== Library-matched metabolites in culture extracts of Pseudomonas aeruginosa cystic fibrosis clinical isolates ==

Clinical isolates of Pseudomonas aeruginosa from people with cystic fibrosis, both mucoid and non-mucoid, were grown overnight in Lysogeny Broth with aerobic shaking. Whole cultures were extracted with ethyl acetate followed by methanol, with methanol alone, or with ethanol. The extracts were analysed by reverse-phase LC-MS/MS in positive mode. Compounds were named by matching fragment spectra to public spectral libraries.

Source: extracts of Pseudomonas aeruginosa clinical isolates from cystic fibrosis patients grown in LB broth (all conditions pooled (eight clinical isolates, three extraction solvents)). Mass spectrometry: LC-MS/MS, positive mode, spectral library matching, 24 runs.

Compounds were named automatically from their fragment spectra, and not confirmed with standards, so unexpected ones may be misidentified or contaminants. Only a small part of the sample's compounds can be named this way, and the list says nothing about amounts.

3-Oxo-C12 homoserine lactone  identified in 10 of 24 runs
Tyr-C8:0  identified in 5 of 24 runs
Dihydroaeruginoic acid  identified in 2 of 24 runs
Pyochelin methyl ester  identified in 2 of 24 runs

3-Oxo-C12 homoserine lactone is the autoinducer of the Las quorum-sensing system. Dihydroaeruginoic acid is an intermediate on the pathway to the siderophore pyochelin, and pyochelin methyl ester is a modified form of it. Because whole cultures were extracted, compounds from the broth can appear alongside those made by the bacteria.